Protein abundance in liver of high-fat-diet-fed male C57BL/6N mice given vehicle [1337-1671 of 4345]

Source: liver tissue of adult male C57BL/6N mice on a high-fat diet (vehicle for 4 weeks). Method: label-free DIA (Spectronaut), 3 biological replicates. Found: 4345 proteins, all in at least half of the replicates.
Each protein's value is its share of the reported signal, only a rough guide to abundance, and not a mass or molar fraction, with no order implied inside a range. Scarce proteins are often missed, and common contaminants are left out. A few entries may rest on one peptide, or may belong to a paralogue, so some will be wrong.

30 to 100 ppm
• Aacs (Acetoacetyl-CoA synthetase) [Q9D2R0]
• Abcb10 (ATP-binding cassette sub-family B member 10, mitochondrial) [Q9JI39]
• Abcc2 (ATP-binding cassette sub-family C member 2) [Q8VI47]
• Abcc6 (ATP-binding cassette sub-family C member 6) [Q9R1S7]
• Abcg2 (Broad substrate specificity ATP-binding cassette transporter ABCG2) [Q7TMS5]
• Abhd11 (sn-1-specific diacylglycerol lipase ABHD11) [Q8K4F5]
• Abracl (Costars family protein ABRACL) [Q4KML4]
• Acnat1 (Acyl-coenzyme A amino acid N-acyltransferase 1) [A2AKK5]
• Acot1 (Acyl-coenzyme A thioesterase 1) [O55137]
• Acp6 (Lysophosphatidic acid phosphatase type 6) [Q8BP40]
• Actn1 (Alpha-actinin-1) [Q7TPR4]
• Actr1b (Beta-centractin) [Q8R5C5]
• Acy1 (N-acyl-aliphatic-L-amino acid amidohydrolase) [A0A0R4J050]
• Adrm1 (Proteasomal ubiquitin receptor ADRM1) [Q9JKV1]
• Afg3l2 (Mitochondrial inner membrane m-AAA protease component AFG3L2) [Q8JZQ2]
• Afmid (Kynurenine formamidase) [Q8K4H1]
• Agfg1 (Arf-GAP domain and FG repeat-containing protein 1) [Q8K2K6]
• Agpat2 (1-acyl-sn-glycerol-3-phosphate acyltransferase beta) [Q8K3K7]
• Agpat3 (1-acyl-sn-glycerol-3-phosphate acyltransferase gamma) [Q9D517]
• Akr1b1 (Aldo-keto reductase family 1 member B1) [P45376]
• Akr1c12 (Aldo-keto reductase a) [Q9JLI0]
• Aldh16a1 (Aldehyde dehydrogenase family 16 member A1) [Q571I9]
• Anxa11 (Annexin A11) [P97384]
• Ap2s1 (AP-2 complex subunit sigma) [P62743]
• Apex1 (DNA repair nuclease/redox regulator APEX1) [P28352]
• Apmap (Adipocyte plasma membrane-associated protein) [Q9D7N9]
• Apob (Apolipoprotein B-100) [E9Q414]
• Apoh (Beta-2-glycoprotein 1) [Q01339]
• Arf6 (ADP-ribosylation factor 6) [P62331]
• Arl6ip1 (ADP-ribosylation factor-like protein 6-interacting protein 1) [Q9JKW0]
• Arpc1b (Actin-related protein 2/3 complex subunit 1B) [Q9WV32]
• Arpc5l (Actin-related protein 2/3 complex subunit 5-like protein) [Q9D898]
• Arpp19 (cAMP-regulated phosphoprotein 19) [P56212]
• Atad1 (Outer mitochondrial transmembrane helix translocase) [Q9D5T0]
• Atl2 (Atlastin-2) [Q6PA06]
• Atl3 (Atlastin-3) [Q91YH5]
• Atp1b3 (Sodium/potassium-transporting ATPase subunit beta-3) [P97370]
• Atp5if1 (ATPase inhibitor, mitochondrial) [O35143]
• Atp6v0d1 (V-type proton ATPase subunit d 1) [P51863]
• Atxn2l (Ataxin-2-like protein) [Q7TQH0]
• Azgp1 (Zinc-alpha-2-glycoprotein) [Q64726]
• B2m (Beta-2-microglobulin) [P01887]
• Bcl2l13 (Bcl-2-like protein 13) [P59017]
• Bgn (Biglycan) [P28653]
• Blvra (Biliverdin reductase A) [Q9CY64]
• Bmp2k (BMP-2-inducible protein kinase) [Q91Z96]
• Bola1 (BolA-like protein 1) [Q9D8S9]
• Bpgm (Bisphosphoglycerate mutase) [P15327]
• Btf3 (Transcription factor BTF3) [Q64152]
• C4b (Complement C4-B) [P01029]
• Ca14 (Carbonic anhydrase 14) [Q9WVT6]
• Calu (Calumenin) [O35887]
• Cap1 (Adenylyl cyclase-associated protein 1) [P40124]
• Capn2 (Calpain-2 catalytic subunit) [O08529]
• Capns1 (Calpain small subunit 1) [O88456]
• Ccdc47 (PAT complex subunit CCDC47) [Q9D024]
• Cd36 (Platelet glycoprotein 4) [Q08857]
• Cd81 (CD81 antigen) [P35762]
• Cdc37 (Hsp90 co-chaperone Cdc37) [Q61081]
• Cdh2 (Cadherin-2) [P15116]
• Cdv3 (Protein CDV3) [Q4VAA2]
• Ceacam1 (CEA cell adhesion molecule 1) [Q925P3]
• Chchd2 (Coiled-coil-helix-coiled-coil-helix domain-containing protein 2) [Q9D1L0]
• Clic4 (Chloride intracellular channel protein 4) [Q9QYB1]
• Clpp (ATP-dependent Clp protease proteolytic subunit, mitochondrial) [O88696]
• Clu (Clusterin) [Q06890]
• Cnbp (CCHC-type zinc finger nucleic acid binding protein) [P53996]
• Cobll1 (Cordon-bleu protein-like 1) [Q3UMF0]
• Col4a2 (Collagen alpha-2(IV) chain) [P08122]
• Cope (Coatomer subunit epsilon) [O89079]
• Coq7 (NADPH-dependent 3-demethoxyubiquinone 3-hydroxylase, mitochondrial) [P97478]
• Csde1 (Cold shock domain-containing protein E1) [Q91W50]
• Cse1l (Exportin-2) [Q9ERK4]
• Csrp1 (Cysteine and glycine-rich protein 1) [P97315]
• Ctnnd1 (Catenin delta-1) [P30999]
• Ctsa (Lysosomal protective protein) [P16675]
• Ctsc (Dipeptidyl peptidase 1) [P97821]
• Cttn (Src substrate cortactin) [Q60598]
• Cuta (Protein CutA) [Q9CQ89]
• Cxadr (Coxsackievirus and adenovirus receptor homolog) [P97792]
• Cyp2ab1 (Cytochrome P450, family 2, subfamily ab, polypeptide 1) [E9PZ31]
• Cyp4f15 (Cyp4f15 protein) [Q8VCA4]
• Cyp51a1 (Lanosterol 14-alpha demethylase) [Q8K0C4]
• Dcn (Decorin) [P28654]
• Dcps (m7GpppX diphosphatase) [Q9DAR7]
• Dctn2 (Dynactin subunit 2) [Q99KJ8]
• Denr (Density-regulated protein) [Q9CQJ6]
• Deptor (DEP domain-containing mTOR-interacting protein) [Q570Y9]
• Dhrs7b (Dehydrogenase/reductase SDR family member 7B) [Q99J47]
• Dnm1l (Dynamin-1-like protein) [Q8K1M6]
• Dnm2 (Dynamin-2) [P39054]
• Dpysl2 (Dihydropyrimidinase-related protein 2) [O08553]
• Dsp (Desmoplakin) [E9Q557]
• Dynll2 (Dynein light chain 2, cytoplasmic) [Q9D0M5]
• Ebpl (Emopamil-binding protein-like) [Q9D0P0]
• Edf1 (Endothelial differentiation-related factor 1) [Q9JMG1]
• Eef1a2 (Elongation factor 1-alpha 2) [P62631]
• Efhd2 (EF hand domain containing 2) [Q8C845]
• Eif2a (Eukaryotic translation initiation factor 2A) [Q8BJW6]
• Eif3d (Eukaryotic translation initiation factor 3 subunit D) [O70194]
• Eif3e (Eukaryotic translation initiation factor 3 subunit E) [P60229]
• Eif3h (Eukaryotic translation initiation factor 3 subunit H) [Q91WK2]
• Eif3i (Eukaryotic translation initiation factor 3 subunit I) [Q9QZD9]
• Eif3k (Eukaryotic translation initiation factor 3 subunit K) [Q9DBZ5]
• Eif3l (Eukaryotic translation initiation factor 3 subunit L) [Q8QZY1]
• Eif4e (Eukaryotic translation initiation factor 4E) [P63073]
• Eif6 (Eukaryotic translation initiation factor 6) [O55135]
• Eloc (Elongin-C) [P83940]
• Elovl5 (Very long chain fatty acid elongase 5) [Q8BHI7]
• Eva1a (Protein eva-1 homolog A) [Q91WM6]
• Ewsr1 (RNA-binding protein EWS) [Q61545]
• F2 (Prothrombin) [P19221]
• Fads1 (Acyl-CoA (8-3)-desaturase) [Q920L1]
• Farsb (Phenylalanine--tRNA ligase beta subunit) [Q9WUA2]
• Fbl (rRNA 2'-O-methyltransferase fibrillarin) [P35550]
• Fcgr2 (Low affinity immunoglobulin gamma Fc region receptor II) [P08101]
• Fcgrt (IgG receptor FcRn large subunit p51) [Q61559]
• Fdxr (NADPH:adrenodoxin oxidoreductase, mitochondrial) [Q61578]
• Fermt2 (Fermitin family homolog 2) [Q8CIB5]
• Fkbp8 (Peptidyl-prolyl cis-trans isomerase FKBP8) [O35465]
• Flad1 (FAD synthase) [Q8R123]
• Foxn2 (Forkhead box N2) [E9Q7L6]
• Gaa (Lysosomal alpha-glucosidase) [P70699]
• Gale (UDP-glucose 4-epimerase) [Q8R059]
• Gars1 (Glycine--tRNA ligase) [Q9CZD3]
• Gart (Trifunctional purine biosynthetic protein adenosine-3) [Q64737]
• Gcat (2-amino-3-ketobutyrate coenzyme A ligase, mitochondrial) [O88986]
• Gda (Guanine deaminase) [Q9R111]
• Get3 (ATPase GET3) [O54984]
• Gfer (FAD-linked sulfhydryl oxidase ALR) [P56213]
• Ggcx (Vitamin K-dependent gamma-carboxylase) [Q9QYC7]
• Ghitm (Growth hormone-inducible transmembrane protein) [Q91VC9]
• Gnai2 (Guanine nucleotide-binding protein G(i) subunit alpha-2) [P08752]
• Gne (Bifunctional UDP-N-acetylglucosamine 2-epimerase/N-acetylmannosamine kinase) [Q91WG8]
• Gng12 (Guanine nucleotide-binding protein G(I)/G(S)/G(O) subunit gamma-12) [Q9DAS9]
• Gnpnat1 (Glucosamine 6-phosphate N-acetyltransferase) [Q9JK38]
• Gpx4 (Phospholipid hydroperoxide glutathione peroxidase GPX4) [O70325]
• Grn (Progranulin) [P28798]
• Gsdmd (Gasdermin-D) [Q9D8T2]
• Gstm3 (Glutathione S-transferase Mu 3) [P19639]
• H3c2 (Histone H3.2) [P84228]
• Hbb-y (Hemoglobin subunit epsilon-Y2) [P02104]
• Hdhd2 (Haloacid dehalogenase-like hydrolase domain-containing protein 2) [Q3UGR5]
• Hgs (Hepatocyte growth factor-regulated tyrosine kinase substrate) [Q99LI8]
• Hmga1 (High mobility group protein HMG-I/HMG-Y) [P17095]
• Hmgn5 (High mobility group nucleosome-binding domain-containing protein 5) [Q9JL35]
• Hnrnpul2 (Heterogeneous nuclear ribonucleoprotein U-like protein 2) [Q00PI9]
• Hsd17b6 (17-beta-hydroxysteroid dehydrogenase type 6) [Q9R092]
• Hspa1b (Heat shock 70 kDa protein 1B) [P17879]
• Hspb8 (Heat shock protein beta-8) [Q9JK92]
• Hypk (Huntingtin-interacting protein K) [Q9CR41]
• Iars1 (Isoleucine--tRNA ligase, cytoplasmic) [Q8BU30]
• Idh3b (Isocitrate dehydrogenase [NAD] subunit, mitochondrial) [Q91VA7]
• Igha (Immunoglobulin heavy constant alpha) [A0A075B6A3]
• Ighg2c (Immunoglobulin heavy constant gamma 2C) [A0A0A6YY53]
• Impdh2 (Inosine-5'-monophosphate dehydrogenase 2) [P24547]
• Irgm1 (Immunity-related GTPase family M protein 1) [Q60766]
• Itpa (Inosine triphosphate pyrophosphatase) [Q9D892]
• Kgd4 (Alpha-ketoglutarate dehydrogenase component 4) [Q9CQX8]
• Kif13b (Kinesin family member 13B) [A0A286YCV9]
• L2hgdh (L-2-hydroxyglutarate dehydrogenase, mitochondrial) [Q91YP0]
• Lamp1 (Lysosome-associated membrane glycoprotein 1) [P11438]
• Lgmn (Legumain) [O89017]
• Lima1 (LIM domain and actin-binding protein 1) [Q9ERG0]
• Lpp (Lipoma-preferred partner homolog) [Q8BFW7]
• M6pr (Cation-dependent mannose-6-phosphate receptor) [P24668]
• Mapk1 (Mitogen-activated protein kinase 1) [P63085]
• Marcks (Myristoylated alanine-rich C-kinase substrate) [P26645]
• Mars1 (Methionine--tRNA ligase, cytoplasmic) [Q68FL6]
• Mecr (Enoyl-[acyl-carrier-protein] reductase, mitochondrial) [Q9DCS3]
• Metap2 (Methionine aminopeptidase 2) [O08663]
• Mgat2 (Alpha-1,6-mannosyl-glycoprotein 2-beta-N-acetylglucosaminyltransferase) [Q921V5]
• Mia2 (Melanoma inhibitory activity protein 2) [Q91ZV0]
• Mien1 (Migration and invasion enhancer 1) [Q9CQ86]
• Mindy1 (Ubiquitin carboxyl-terminal hydrolase MINDY-1) [Q76LS9]
• Mlec (Malectin) [Q6ZQI3]
• Mocs1 (Molybdenum cofactor biosynthesis protein 1) [Q5RKZ7]
• Mpdu1 (Mannose-P-dolichol utilization defect 1 protein) [Q9R0Q9]
• Mrc1 (Macrophage mannose receptor 1) [Q61830]
• Msmo1 (Methylsterol monooxygenase 1) [Q9CRA4]
• Mtco1 (Cytochrome c oxidase subunit 1) [P00397]
• Mtmr10 (Myotubularin related protein 10) [A0A0U1RNK5]
• Mtx2 (Metaxin-2) [O88441]
• Mug2 (Murinoglobulin-2) [P28666]
• Mycbp (c-Myc-binding protein) [Q9EQS3]
• Myg1 (MYG1 exonuclease) [Q9JK81]
• Myo1c (Unconventional myosin-Ic) [Q9WTI7]
• Myo6 (Unconventional myosin-VI) [E9PVU0]
• Ncln (BOS complex subunit NCLN) [Q8VCM8]
• Ndufa6 (NADH dehydrogenase [ubiquinone] 1 alpha subcomplex subunit 6) [Q9CQZ5]
• Ndufb11 (NADH dehydrogenase [ubiquinone] 1 beta subcomplex subunit 11, mitochondrial) [O09111]
• Nmt1 (Glycylpeptide N-tetradecanoyltransferase 1) [O70310]
• Npepl1 (Probable aminopeptidase NPEPL1) [Q6NSR8]
• Npepps (Puromycin-sensitive aminopeptidase) [Q11011]
• Nras (GTPase NRas) [P08556]
• Nsf (Vesicle-fusing ATPase) [P46460]
• Nudc (Nuclear migration protein nudC) [O35685]
• Nudt12 (NAD-capped RNA hydrolase NUDT12) [Q9DCN1]
• Nup58 (Nucleoporin p58/p45) [Q8R332]
• Nutf2 (Nuclear transport factor 2) [P61971]
• Ociad2 (OCIA domain-containing protein 2) [Q9D8W7]
• Otub1 (Ubiquitin thioesterase OTUB1) [Q7TQI3]
• Oxsm (3-oxoacyl-[acyl-carrier-protein] synthase, mitochondrial) [Q9D404]
• Oxsr1 (Serine/threonine-protein kinase OSR1) [Q6P9R2]
• Pacsin2 (Protein kinase C and casein kinase substrate in neurons protein 2) [Q9WVE8]
• Parpbp (PCNA-interacting partner) [Q6IRT3]
• Pcyox1 (Prenylcysteine oxidase 1) [Q9CQF9]
• Pcyt1a (Choline-phosphate cytidylyltransferase A) [P49586]
• Pdcd4 (Programmed cell death protein 4) [Q61823]
• Pdlim5 (PDZ and LIM domain protein 5) [Q8CI51]
• Pdxdc1 (Pyridoxal-dependent decarboxylase domain-containing protein 1) [Q99K01]
• Pex11a (Peroxisomal membrane protein 11A) [Q9Z211]
• Pex11g (Peroxisomal membrane protein 11C) [Q6P6M5]
• Pex14 (Peroxisomal membrane protein PEX14) [Q9R0A0]
• Pex19 (Peroxisomal biogenesis factor 19) [Q8VCI5]
• Pex5 (Peroxisomal targeting signal 1 receptor) [O09012]
• Pfas (Phosphoribosylformylglycinamidine synthase) [Q5SUR0]
• Pfkfb1 (6-phosphofructo-2-kinase/fructose-2,6-bisphosphatase 1) [P70266]
• Pfkl (ATP-dependent 6-phosphofructokinase, liver type) [P12382]
• Pfkm (ATP-dependent 6-phosphofructokinase, muscle type) [P47857]
• Picalm (Phosphatidylinositol-binding clathrin assembly protein) [Q7M6Y3]
• Pigr (Polymeric immunoglobulin receptor) [O70570]
• Pitpnb (Phosphatidylinositol transfer protein beta isoform) [P53811]
• Pitrm1 (Presequence protease, mitochondrial) [Q8K411]
• Plbd2 (Putative phospholipase B-like 2) [Q3TCN2]
• Plin2 (Perilipin-2) [P43883]
• Pmpca (Mitochondrial-processing peptidase subunit alpha) [Q9DC61]
• Pnpt1 (Polyribonucleotide nucleotidyltransferase 1, mitochondrial) [Q8K1R3]
• Poldip2 (Polymerase delta-interacting protein 2) [Q91VA6]
• Pon2 (Serum paraoxonase/arylesterase 2) [Q62086]
• Pon3 (Serum paraoxonase/lactonase 3) [Q62087]
• Ppbp (Chemokine subfamily B Cys-X-Cys) [Q9EQI5]
• Ppcs (Phosphopantothenate--cysteine ligase) [Q8VDG5]
• Ppm1a (Protein phosphatase 1A) [P49443]
• Ppp1ca (Serine/threonine-protein phosphatase PP1-alpha catalytic subunit) [P62137]
• Ppp1r7 (Protein phosphatase 1 regulatory subunit 7) [Q3UM45]
• Ppt1 (Palmitoyl-protein thioesterase 1) [O88531]
• Prkag1 (5'-AMP-activated protein kinase subunit gamma-1) [O54950]
• Prpf19 (Pre-mRNA-processing factor 19) [Q99KP6]
• Prps1 (Ribose-phosphate pyrophosphokinase 1) [Q9D7G0]
• Prpsap1 (Phosphoribosyl pyrophosphate synthase-associated protein 1) [Q9D0M1]
• Prrc1 (Protein PRRC1) [Q3UPH1]
• Psmd5 (26S proteasome non-ATPase regulatory subunit 5) [Q8BJY1]
• Ptrh2 (Peptidyl-tRNA hydrolase 2, mitochondrial) [Q8R2Y8]
• Q5EBG8 (Uncharacterized protein C1orf50 homolog)
• Rab2a (Ras-related protein Rab-2A) [P53994]
• Rab5a (Ras-related protein Rab-5A) [Q9CQD1]
• Rap1a (Ras-related protein Rap-1A) [P62835]
• Rdh16f2 (Cis-retinol/3alpha hydroxysterol short-chain dehydrogenase-like protein) [Q8K3M1]
• Rer1 (Protein RER1) [Q9CQU3]
• Rnpep (Aminopeptidase B) [Q8VCT3]
• Rpl37a (Large ribosomal subunit protein eL43) [P61514]
• Rps29 (Small ribosomal subunit protein uS14) [P62274]
• Rtn3 (Reticulon-3) [Q9ES97]
• Rtn4 (Reticulon-4) [Q99P72]
• RTRAF (RNA transcription, translation and transport factor protein) [Q9CQE8]
• S100a13 (Protein S100-A13) [P97352]
• S100a6 (Protein S100-A6) [P14069]
• Sarnp (SAP domain-containing ribonucleoprotein) [Q9D1J3]
• Scly (Selenocysteine lyase) [Q9JLI6]
• Sdhd (Succinate dehydrogenase [ubiquinone] cytochrome b small subunit, mitochondrial) [Q9CXV1]
• Sec22b (Vesicle-trafficking protein SEC22b) [O08547]
• Sec61g (Protein transport protein Sec61 subunit gamma) [P60060]
• Selenoo (Protein adenylyltransferase SelO, mitochondrial) [Q9DBC0]
• Sepsecs (O-phosphoseryl-tRNA(Sec) selenium transferase) [Q6P6M7]
• Septin2 (Septin-2) [P42208]
• Serpina1e (Alpha-1-antitrypsin 1-5) [Q00898]
• Serpinb6 (Serpin B6) [Q60854]
• Set (Protein SET) [Q9EQU5]
• Sf3b2 (Splicing factor 3B subunit 2) [Q3UJB0]
• Sgpl1 (Sphingosine-1-phosphate lyase 1) [Q8R0X7]
• Shtn1 (Shootin-1) [Q8K2Q9]
• Slc16a1 (Monocarboxylate transporter 1) [P53986]
• Slc22a1 (Solute carrier family 22 member 1) [O08966]
• Slc25a42 (Mitochondrial coenzyme A transporter SLC25A42) [Q8R0Y8]
• Slc29a1 (Equilibrative nucleoside transporter 1) [Q9JIM1]
• Slc38a3 (Sodium-coupled neutral amino acid transporter 3) [Q9DCP2]
• Slc6a12 (Sodium- and chloride-dependent betaine transporter) [P31651]
• Slco2b1 (Solute carrier organic anion transporter family member 2B1) [Q8BXB6]
• Snrpb/Snrpn (Small nuclear ribonucleoprotein-associated protein B) [P27048]
• Soat2 (Sterol O-acyltransferase 2) [O88908]
• Spcs2 (Signal peptidase complex subunit 2) [Q9CYN2]
• Srp54 (Signal recognition particle subunit SRP54) [P14576]
• Srp68 (Signal recognition particle subunit SRP68) [Q8BMA6]
• Srprb (Signal recognition particle receptor subunit beta) [P47758]
• Srsf5 (Serine/arginine-rich splicing factor 5) [O35326]
• Ssb (Lupus La protein homolog) [P32067]
• Ssbp1 (Single-stranded DNA-binding protein) [Q8R2K3]
• Stard5 (StAR-related lipid transfer protein 5) [Q9EPQ7]
• Stat1 (Signal transducer and activator of transcription) [A0A087WSP5]
• Steap4 (Metalloreductase STEAP4) [Q923B6]
• Stoml2 (Stomatin-like protein 2, mitochondrial) [Q99JB2]
• Sts (Steryl-sulfatase) [P50427]
• Sugct (Succinyl-CoA:glutarate CoA-transferase) [Q7TNE1]
• Taco1 (Translational activator of cytochrome c oxidase 1) [Q8K0Z7]
• Tbcd (Tubulin-specific chaperone D) [Q8BYA0]
• Timm10 (Mitochondrial import inner membrane translocase subunit Tim10) [P62073]
• Timm50 (Mitochondrial import inner membrane translocase subunit TIM50) [Q9D880]
• Tm7sf2 (Delta(14)-sterol reductase TM7SF2) [Q71KT5]
• Tm9sf3 (Transmembrane 9 superfamily member 3) [Q9ET30]
• Tmed2 (Transmembrane emp24 domain-containing protein 2) [Q9R0Q3]
• Tmed9 (Transmembrane emp24 domain-containing protein 9) [Q99KF1]
• Tmem126a (Transmembrane protein 126A) [Q9D8Y1]
• Tmem135 (Transmembrane protein 135) [Q9CYV5]
• Tmem256 (Transmembrane protein 256) [Q5F285]
• Tmem33 (Transmembrane protein 33) [Q9CR67]
• Tmpo (Lamina-associated polypeptide 2, isoforms beta/delta/epsilon/gamma) [Q61029]
• Tpr (Nucleoprotein TPR) [F6ZDS4]
• Tra2b (Transformer-2 protein homolog beta) [P62996]
• Tsn (Translin) [Q62348]
• Txn2 (Thioredoxin, mitochondrial) [P97493]
• Txndc12 (Thioredoxin domain-containing protein 12) [Q9CQU0]
• Tymp (Thymidine phosphorylase) [Q99N42]
• U2af2 (Splicing factor U2AF 65 kDa subunit) [P26369]
• Ube2i (SUMO-conjugating enzyme UBC9) [P63280]
• Ube2k (Ubiquitin-conjugating enzyme E2 K) [P61087]
• Ubfd1 (Ubiquitin domain-containing protein UBFD1) [Q78JW9]
• Ubqln1 (Ubiquilin-1) [Q8R317]
• Uchl3 (Ubiquitin carboxyl-terminal hydrolase isozyme L3) [Q9JKB1]
• Ufc1 (Ubiquitin-fold modifier-conjugating enzyme 1) [Q9CR09]
• Uggt1 (UDP-glucose:glycoprotein glucosyltransferase 1) [Q6P5E4]
• Ugt2b35 (UDP-glucuronosyltransferase) [Q8BJL9]
• Upf1 (Regulator of nonsense transcripts 1) [Q9EPU0]
• Vamp4 (Vesicle-associated membrane protein 4) [O70480]
• Vat1 (Synaptic vesicle membrane protein VAT-1 homolog) [Q62465]
• Vkorc1 (Vitamin K epoxide reductase complex subunit 1) [Q9CRC0]
• Vma21 (Vacuolar ATPase assembly integral membrane protein Vma21) [Q78T54]
• Vnn1 (Pantetheinase) [Q9Z0K8]
• Vps29 (Vacuolar protein sorting-associated protein 29) [Q9QZ88]
• Vps4b (Vacuolar protein sorting-associated protein 4B) [P46467]
• Vtn (Vitronectin) [P29788]
• Vwa5a (von Willebrand factor A domain-containing protein 5A) [Q99KC8]
• Wars1 (Tryptophan--tRNA ligase, cytoplasmic) [P32921]
• Wasl (Actin nucleation-promoting factor WASL) [Q91YD9]
• Zbtb8os (Protein archease) [Q505B7]